# TG O-16:0_18:0_22:5

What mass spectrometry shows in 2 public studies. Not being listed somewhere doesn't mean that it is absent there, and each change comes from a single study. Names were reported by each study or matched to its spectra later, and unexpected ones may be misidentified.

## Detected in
- brown adipose tissue (Mus musculus) [1 study]
- bone marrow-derived macrophages (Mus musculus) [1 study]

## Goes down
- bone marrow-derived macrophages from mice | LPS plus IFNγ vs untreated | 1.9× (n=4)